PNPLA7 (Patatin like phospholipase domain containing 7), Sus scrofa

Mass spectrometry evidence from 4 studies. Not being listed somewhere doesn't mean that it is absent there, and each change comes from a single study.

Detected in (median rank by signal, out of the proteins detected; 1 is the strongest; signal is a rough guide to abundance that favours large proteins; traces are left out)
- sperm | rank 600 of 1300 (1 study)
- pancreatic ductal organoids | rank 3400 of 8300 (1 study)
- granulosa cells | rank 2100 of 3100 (1 study)
- endometrium | rank 3300 of 5100 (1 study)